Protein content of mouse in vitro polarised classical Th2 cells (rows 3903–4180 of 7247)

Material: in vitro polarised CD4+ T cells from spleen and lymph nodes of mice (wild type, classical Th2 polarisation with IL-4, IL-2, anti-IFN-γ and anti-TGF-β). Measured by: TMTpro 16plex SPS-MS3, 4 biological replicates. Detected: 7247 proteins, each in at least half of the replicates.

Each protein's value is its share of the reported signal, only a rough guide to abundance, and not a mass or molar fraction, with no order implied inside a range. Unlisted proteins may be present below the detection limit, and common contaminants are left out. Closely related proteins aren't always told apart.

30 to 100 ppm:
gene name	accession	protein name
Abitram	Q80ZQ9	Protein Abitram
Abl2	Q4JIM5	Tyrosine-protein kinase ABL2
Acot2/Acot1/Acot4/…	Q9QYR9	Acyl-coenzyme A thioesterase 2, mitochondrial
Acsf3	Q3URE1	Malonate--CoA ligase ACSF3, mitochondrial
Actr5	Q80US4	Actin-related protein 5
Actr6	Q9D864	Actin-related protein 6
Aebp2	Q9Z248	Zinc finger protein AEBP2
Ago1	Q8CJG1	Protein argonaute-1
Anp32b	Q9EST5	Acidic leucine-rich nuclear phosphoprotein 32 family member B
Ap1ar	E9PYF7	AP1AR
Arap2	Q8BZ05	Arf-GAP with Rho-GAP domain, ANK repeat and PH domain-containing protein 2
Arfgap3	Q9D8S3	ADP-ribosylation factor GTPase-activating protein 3
Arhgap10	Q6Y5D8	Rho GTPase-activating protein 10
Arhgap15	Q811M1	Rho GTPase-activating protein 15
Asph	Q8BSY0	Aspartyl/asparaginyl beta-hydroxylase
Atg2a	Q6P4T0	Autophagy-related protein 2 homolog A
Atp6v1e1	P50518	V-type proton ATPase subunit E 1
Atrip	Q8BMG1	ATR-interacting protein
Auh	Q9JLZ3	Methylglutaconyl-CoA hydratase, mitochondrial
Bbx	Q8VBW5	HMG box transcription factor BBX
Bltp3b	A2RSJ4	Bridge-like lipid transfer protein family member 3B
Bnip1	Q6QD59	Vesicle transport protein SEC20
Borcs5	Q9D920	BLOC-1-related complex subunit 5
Brca2	P97929	Breast cancer type 2 susceptibility protein homolog
Brox	Q8K2Q7	BRO1 domain-containing protein BROX
Calcoco1	Q8CGU1	Calcium-binding and coiled-coil domain-containing protein 1
Camk1d/Camk1	Q8BW96	Calcium/calmodulin-dependent protein kinase type 1D
Casc3	Q8K3W3	Protein CASC3
Cbx1	P83917	Chromobox protein homolog 1
Ccdc25	Q78PG9	Coiled-coil domain-containing protein 25
Cd3g	P11942	T-cell surface glycoprotein CD3 gamma chain
Cdk17	Q8K0D0	Cyclin-dependent kinase 17
Cdkal1	Q91WE6	Threonylcarbamoyladenosine tRNA methylthiotransferase
Cdkn1b	P46414	Cyclin-dependent kinase inhibitor 1B
Cenpv	Q9CXS4	Centromere protein V
Chek1	O35280	Serine/threonine-protein kinase Chk1
Cic	Q924A2	Protein capicua homolog
Clip2	Q9Z0H8	CAP-Gly domain-containing linker protein 2
Cmc2	Q8K199	COX assembly mitochondrial protein 2 homolog
Cog6	Q8R3I3	Conserved oligomeric Golgi complex subunit 6
Cops7b	Q8BV13	COP9 signalosome complex subunit 7b
Coq7	P97478	NADPH-dependent 3-demethoxyubiquinone 3-hydroxylase, mitochondrial
Cstf2t	Q8C7E9	Cleavage stimulation factor subunit 2 tau variant
Custos	Q3UY34	Protein CUSTOS
Cyfip1	Q7TMB8	Cytoplasmic FMR1-interacting protein 1
Cyria	Q8BHZ0	CYFIP-related Rac1 interactor A
Dad1	P61804	Dolichyl-diphosphooligosaccharide--protein glycosyltransferase subunit DAD1
Dap	Q91XC8	Death-associated protein 1
Dcp2	Q9CYC6	m7GpppN-mRNA hydrolase
Ddx28	Q9CWT6	Probable ATP-dependent RNA helicase DDX28
Ddx54	Q8K4L0	ATP-dependent RNA helicase DDX54
Degs1	O09005	Sphingolipid delta(4)-desaturase DES1
Dennd10	Q9D8N2	DENN domain-containing protein 10
Dgat1	Q9Z2A7	Diacylglycerol O-acyltransferase 1
Dhx34	Q9DBV3	Probable ATP-dependent RNA helicase DHX34
Dhx35	A2ACQ1	Probable ATP-dependent RNA helicase DHX35
Dhx58	Q99J87	ATP-dependent RNA helicase DHX58
Dna2	Q6ZQJ5	DNA replication ATP-dependent helicase/nuclease DNA2
Dnah1	E9Q8T7	Dynein axonemal heavy chain 1
Dnajb12	Q9QYI4	DnaJ homolog subfamily B member 12
Dnajb5	O89114	DnaJ homolog subfamily B member 5
Dnajc15	Q78YY6	DnaJ homolog subfamily C member 15
Dnajc16	Q80TN4	DnaJ homolog subfamily C member 16
Dpm3	Q9D1Q4	Dolichol-phosphate mannosyltransferase subunit 3
Dpp8	Q80YA7	Dipeptidyl peptidase 8
Dsn1	Q9CYC5	Kinetochore-associated protein DSN1 homolog
Dus1l	Q8C2P3	tRNA-dihydrouridine(16/17) synthase [NAD(P)(+)]-like
Ect2	Q07139	Protein ECT2
Eef1akmt2	Q9D853	EEF1A lysine methyltransferase 2
Ehmt2	Q9Z148	Histone-lysine N-methyltransferase EHMT2
Eipr1	Q8K0G5	EARP and GARP complex-interacting protein 1
Emc6	Q9CQW0	ER membrane protein complex subunit 6
Entpd5	Q9WUZ9	Ectonucleoside triphosphate diphosphohydrolase 5
Epg5	Q80TA9	Ectopic P granules protein 5 homolog
Erlec1	Q8VEH8	Endoplasmic reticulum lectin 1
Exosc4	Q921I9	Exosome complex component RRP41
Fam111a	Q9D2L9	Serine protease FAM111A
Fbxw11	Q5SRY7	F-box/WD repeat-containing protein 11
Fchsd2	Q3USJ8	F-BAR and double SH3 domains protein 2
Fhit	O89106	Bis(5'-adenosyl)-triphosphatase
Fip1l1	Q9D824	Pre-mRNA 3'-end-processing factor FIP1
Foxk1	P42128	Forkhead box protein K1
Gbp3	Q61107	Guanylate-binding protein 3
Gcfc2	Q8BKT3	Intron Large complex component GCFC2
Gemin4	Q6P6L6	Gem (Nuclear organelle) associated protein 4
Gng12	Q9DAS9	Guanine nucleotide-binding protein G(I)/G(S)/G(O) subunit gamma-12
Gpm6b	P35803	Neuronal membrane glycoprotein M6-b
Gpr68	Q8BFQ3	G-protein coupled receptor 68
Gprin3	Q8BWS5	G protein-regulated inducer of neurite outgrowth 3
Gpsm1	Q6IR34	G-protein-signaling modulator 1
Grap	Q9CX99	GRB2-related adapter protein
Gsk3a	Q2NL51	Glycogen synthase kinase-3 alpha
Gstm1	P10649	Glutathione S-transferase Mu 1
Gzma	P11032	Granzyme A
H1-0	P10922	Histone H1.0
H1-1	P43275	Histone H1.1
H2bu2/H2bc26/H2bc21	Q9D2U9	H2B.U histone 2
Haus2	Q9CQS9	HAUS augmin-like complex subunit 2
Hccs	P53702	Holocytochrome c-type synthase
Hddc2	Q3SXD3	5'-deoxynucleotidase HDDC2
Hdhd5	Q91WM2	Haloacid dehalogenase-like hydrolase domain-containing 5
Hlcs	Q920N2	Biotin--protein ligase
Hook3	Q8BUK6	Protein Hook homolog 3
Hsd17b8	P50171	(3R)-3-hydroxyacyl-CoA dehydrogenase
Hsdl1	Q8BTX9	Inactive hydroxysteroid dehydrogenase-like protein 1
Hyi	Q8R1F5	Putative hydroxypyruvate isomerase
Icam1	P13597	Intercellular adhesion molecule 1
Ifitm2	Q99J93	Interferon-induced transmembrane protein 2
Ifrd2	Q9D8U0	Interferon-related developmental regulator 2
Ilvbl	Q8BU33	2-hydroxyacyl-CoA lyase 2
Inip	Q3TXT3	SOSS complex subunit C
Insr	P15208	Insulin receptor
Ints8	Q80V86	Integrator complex subunit 8
Iqcb1	Q8BP00	IQ calmodulin-binding motif-containing protein 1
Irf2bp2	E9Q1P8	Interferon regulatory factor 2-binding protein 2
Itga6	Q61739	Integrin alpha-6
Itm2b	O89051	Integral membrane protein 2B
Jak1	P52332	Tyrosine-protein kinase JAK1
Kat7	Q5SVQ0	Histone acetyltransferase KAT7
Kat8	Q9D1P2	Histone acetyltransferase KAT8
Kdm6b	Q5NCY0	Lysine-specific demethylase 6B
Kti12	Q9D1R2	Protein KTI12 homolog
Kyat1	Q8BTY1	Kynurenine--oxoglutarate transaminase 1
Lad1	P57016	Ladinin-1
Lamc1	P02468	Laminin subunit gamma-1
Ldlrap1	Q8C142	Low density lipoprotein receptor adapter protein 1
Lef1	P27782	Lymphoid enhancer-binding factor 1
Limk2	O54785	LIM domain kinase 2
Lin37	Q9D8N6	Protein lin-37 homolog
Lipa	Q9Z0M5	Lysosomal acid lipase/cholesteryl ester hydrolase
Lmf2	Q8C3X8	Lipase maturation factor 2
Lpcat4	Q6NVG1	Lysophospholipid acyltransferase LPCAT4
Lrch4	Q921G6	Leucine-rich repeat and calponin homology domain-containing protein 4
Lrif1	Q8CDD9	Ligand-dependent nuclear receptor-interacting factor 1
Maged2	Q9ER67	Melanoma-associated antigen D1
Map3k7	Q62073	Mitogen-activated protein kinase kinase kinase 7
Mapda	Q80SY6	N6-Methyl-AMP deaminase
Mapk9	Q9WTU6	Mitogen-activated protein kinase 9
Marcks	P26645	Myristoylated alanine-rich C-kinase substrate
Mbd1	Q9Z2E2	Methyl-CpG-binding domain protein 1
Mcph1	Q7TT79	Microcephalin
Mcu	Q3UMR5	Calcium uniporter protein, mitochondrial
Med11	Q9D8C6	Mediator of RNA polymerase II transcription subunit 11
Mrpl13	Q9D1P0	Large ribosomal subunit protein uL13m
Mrpl27	Q99N92	Large ribosomal subunit protein bL27m
Mrpl44	Q9CY73	Large ribosomal subunit protein mL44
Mrpl45	Q9D0Q7	Large ribosomal subunit protein mL45
Msl1	Q6PDM1	Male-specific lethal 1 homolog
Mtbp	Q8BJS8	Mdm2-binding protein
Mtg1	Q8R2R6	Mitochondrial ribosome-associated GTPase 1
Mtpn	P62774	Myotrophin
Mtr	A6H5Y3	Methionine synthase
Mvb12a	Q78HU3	Multivesicular body subunit 12A
Mybl2	P48972	Myb-related protein B
Myg1	Q9JK81	MYG1 exonuclease
Myh14	Q6URW6	Myosin-14
Natd1	Q9DBW3	Protein NATD1
Ncf1	Q09014	Neutrophil cytosol factor 1
Ndfip1	Q8R0W6	NEDD4 family-interacting protein 1
Ndufb9	Q9CQJ8	NADH dehydrogenase [ubiquinone] 1 beta subcomplex subunit 9
Nek1	P51954	Serine/threonine-protein kinase Nek1
Nip7	Q9CXK8	60S ribosome subunit biogenesis protein NIP7 homolog
Nme7	Q9QXL8	Nucleoside diphosphate kinase homolog 7
Nop53	Q8BK35	Ribosome biogenesis protein NOP53
Nsmaf	O35242	Protein FAN
Ntan1	Q64311	Protein N-terminal asparagine amidohydrolase
Ntaq1	Q80WB5	Protein N-terminal glutamine amidohydrolase
Nuf2	Q99P69	Kinetochore protein Nuf2
Odr4	Q4PJX1	Protein odr-4 homolog
Ogfod1	Q3U0K8	Prolyl 3-hydroxylase OGFOD1
Oxa1l	Q8BGA9	Mitochondrial inner membrane protein OXA1L
Pafah1b2	Q61206	Platelet-activating factor acetylhydrolase IB subunit alpha2
Pals1	Q9JLB2	Protein PALS1
Papolg	Q6PCL9	Poly(A) polymerase gamma
Pars2	Q8CFI5	Probable proline--tRNA ligase, mitochondrial
Patz1	Q5NBY9	POZ (BTB) and AT hook-containing zinc finger 1
Pdpr	Q7TSQ8	Pyruvate dehydrogenase phosphatase regulatory subunit, mitochondrial
Pdzd11	Q9CZG9	PDZ domain-containing protein 11
Pfdn4	Q3UWL8	Prefoldin subunit 4
Pgam5	Q8BX10	Serine/threonine-protein phosphatase PGAM5, mitochondrial
Pinx1	Q9CZX5	PIN2/TERF1-interacting telomerase inhibitor 1
Plekha5	E9Q6H8	Pleckstrin homology domain containing, family A member 5
Poglut1	Q8BYB9	Protein O-glucosyltransferase 1
Polb	Q8K409	DNA polymerase beta
Pole2	O54956	DNA polymerase epsilon subunit 2
Polr1f	Q78WZ7	DNA-directed RNA polymerase I subunit RPA43
Polr2i	P60898	DNA-directed RNA polymerase II subunit RPB9
Polr3e	Q9CZT4	DNA-directed RNA polymerase III subunit RPC5
Pop4	Q9CR08	Ribonuclease P protein subunit p29
Ppp3ca	P63328	Protein phosphatase 3 catalytic subunit alpha
Prepl	Q8C167	Prolyl endopeptidase-like
Prpf19	Q99KP6	Pre-mRNA-processing factor 19
Prpf38b	Q80SY5	Pre-mRNA-splicing factor 38B
Prrc2b	Q7TPM1	Protein PRRC2B
Pter	Q60866	N-acetyltaurine hydrolase
Pxk	Q8BX57	PX domain-containing protein kinase-like protein
Pyroxd1	Q3TMV7	Pyridine nucleotide-disulfide oxidoreductase domain-containing protein 1
Q8K039	Q8K039	Uncharacterized protein KIAA1143 homolog
Qtrt2	B8ZXI1	Queuine tRNA-ribosyltransferase accessory subunit 2
R3hcc1l	Q8BJM3	Coiled-coil domain-containing protein R3HCC1L
Rab3ip	Q68EF0	Rab-3A-interacting protein
Rad54l	P70270	DNA repair and recombination protein RAD54-like
Ralgapb	Q8BQZ4	Ral GTPase-activating protein subunit beta
Rbl2	Q64700	Retinoblastoma-like protein 2
Rbm33	Q9CXK9	RNA-binding protein 33
Recql	Q9Z129	ATP-dependent DNA helicase Q1
Reps1	O54916	RalBP1-associated Eps domain-containing protein 1
Rexo4	Q6PAQ4	RNA exonuclease 4
Rlim	Q9WTV7	E3 ubiquitin-protein ligase RLIM
Rnpc3	Q3UZ01	RNA-binding region-containing protein 3
Rnps1	Q99M28	RNA-binding protein with serine-rich domain 1
Rp2	Q9EPK2	Protein XRP2
Runx3	Q64131	Runt-related transcription factor 3
S100a13	P97352	Protein S100-A13
Sco2	Q8VCL2	Protein SCO2 homolog, mitochondrial
Scrn2	Q8VCA8	Secernin-2
Sell	P18337	L-selectin
Serinc3	Q9QZI9	Serine incorporator 3
Sf3a2	Q62203	Splicing factor 3A subunit 2
Sfr1	Q8BP27	Swi5-dependent recombination DNA repair protein 1 homolog
Sfxn3	Q91V61	Sideroflexin-3
Sh2b1	Q91ZM2	SH2B adapter protein 1
Sh3bgrl	Q9JJU8	Adapter Sh3bgrl
Sin3b	Q62141	Paired amphipathic helix protein Sin3b
Slc25a10	Q9QZD8	Mitochondrial dicarboxylate carrier
Slc27a4	Q91VE0	Long-chain fatty acid transport protein 4
Slc33a1	Q99J27	Acetyl-coenzyme A transporter 1
Slc7a6os	Q7TPE5	Probable RNA polymerase II nuclear localization protein SLC7A6OS
Smyd3	Q9CWR2	Histone-lysine N-methyltransferase SMYD3
Snip1	Q8BIZ6	Smad nuclear-interacting protein 1
Snx12	O70493	Sorting nexin-12
Snx15	Q91WE1	Sorting nexin-15
Spg11	Q3UHA3	Spatacsin
Sphk2	Q9JIA7	Sphingosine kinase 2
Spin1	Q61142	Spindlin-1
Srp14	P16254	Signal recognition particle 14 kDa protein
Stk3	Q9JI10	Serine/threonine-protein kinase 3
Sts	P50427	Steryl-sulfatase
Stx16	Q8BVI5	Syntaxin-16
Stx18	Q8VDS8	Syntaxin-18
Syce2	Q505B8	Synaptonemal complex central element protein 2
Syne2	Q6ZWQ0	Nesprin-2
Tank	P70347	TRAF family member-associated NF-kappa-B activator
Tasor2	Q5DTT3	Protein TASOR 2
Tdrd3	Q91W18	Tudor domain-containing protein 3
Thap11	Q9JJD0	THAP domain-containing protein 11
Timm17b	Q9Z0V7	Mitochondrial import inner membrane translocase subunit Tim17-B
Tk1	P04184	Thymidine kinase, cytosolic
Tmem263	Q9DAM7	Transmembrane protein 263
Trafd1	Q3UDK1	TRAF-type zinc finger domain-containing protein 1
Trappc5	Q9CQA1	Trafficking protein particle complex subunit 5
Trappc9	Q3U0M1	Trafficking protein particle complex subunit 9
Trip4	Q9QXN3	Activating signal cointegrator 1
Tsc2	Q61037	Tuberin
Ttc4	Q8R3H9	Tetratricopeptide repeat protein 4
Ttc5	Q99LG4	Tetratricopeptide repeat protein 5
Tuba1c	P68373	Tubulin alpha-1C chain
Tube1	Q9D6T1	Tubulin epsilon chain
Twsg1	Q9EP52	Twisted gastrulation protein homolog 1
Txlng	Q8BHN1	Gamma-taxilin
Txndc12	Q9CQU0	Thioredoxin domain-containing protein 12
Uap1l1	Q3TW96	UDP-N-acetylhexosamine pyrophosphorylase-like protein 1
Ube2z	Q3UE37	Ubiquitin-conjugating enzyme E2 Z
Uevld	Q3U1V6	Ubiquitin-conjugating enzyme E2 variant 3
Urgcp	Q5NCI0	Up-regulator of cell proliferation
Vps4a	Q8VEJ9	Vacuolar protein sorting-associated protein 4A
Xiap	Q60989	E3 ubiquitin-protein ligase XIAP
Zbtb1	Q91VL9	Zinc finger and BTB domain-containing protein 1
Zfand2b	Q91X58	AN1-type zinc finger protein 2B
Zfp36l1	P23950	mRNA decay activator protein ZFP36L1
Zfp62	Q8C827	Zinc finger protein 62
Zfp809	G3X9G7	Zinc finger protein 809
Zfx	P17012	Zinc finger X-chromosomal protein
Zgpat	Q8VDM1	Zinc finger CCCH-type with G patch domain-containing protein
Znf143	O70230	Zinc finger protein 143
Znf346	Q9R0B7	Zinc finger protein 346
Znhit2	Q9QY66	Zinc finger HIT domain-containing protein 2
Zswim8	Q3UHH1	Zinc finger SWIM domain-containing protein 8